**RRP46 (Exosome complex component RRP46) in Saccharomyces cerevisiae [P53256]**

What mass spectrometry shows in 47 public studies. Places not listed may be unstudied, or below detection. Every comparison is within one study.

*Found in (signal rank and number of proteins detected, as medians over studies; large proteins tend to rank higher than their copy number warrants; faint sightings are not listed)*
• cultured cells [no. 1700 of 3700 (46 studies, middle half 1200 to 1900)]

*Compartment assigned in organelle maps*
• nucleus [yeast cells]

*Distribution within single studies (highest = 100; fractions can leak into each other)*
• fractions of cultured cells: 78,000 g pellet 100, cytosol 56, 24,000 g pellet 51, 1,000 g pellet 39, down to 6,000 g pellet 27

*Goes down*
• nitrogen limitation (C/N 30) vs carbon limitation — Saccharomyces cerevisiae chemostat cultures at dilution rate 0.2 per hour — 1.3x (n=2)
• nitrogen limitation (C/N 50) vs carbon limitation — Saccharomyces cerevisiae chemostat cultures at dilution rate 0.2 per hour — 1.3x (n=2)
• Zeocin vs untreated, in wild-type cells — chromatin fraction of alpha-factor G1-arrested Saccharomyces cerevisiae cells — 1.5x (n=3)

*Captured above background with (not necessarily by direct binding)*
• DestniID-Odc1 proximity labeling vs empty-vector control — streptavidin pull-downs of desthiobiotin-labeled proteins from Saccharomyces cerevisiae cells — quantified only in DestniID-Odc1 (n=3)